# SCRN1 Secernin 1 in Sus scrofa

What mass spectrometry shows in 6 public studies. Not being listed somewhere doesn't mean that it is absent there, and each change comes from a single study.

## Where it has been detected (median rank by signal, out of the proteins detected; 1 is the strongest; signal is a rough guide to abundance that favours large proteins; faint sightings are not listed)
  cerebral cortex; rank 100 of 4600 (1 study)
  caudate nucleus; rank 130 of 5100 (1 study)
  pituitary gland; rank 1200 of 6400 (1 study)
  IPEC-J2 cells; rank 1100 of 2000 (1 study)
  pancreas; rank 3200 of 6500 (2 studies, 2700 to 3800)
  pancreatic ductal organoids; rank 4500 of 8300 (1 study)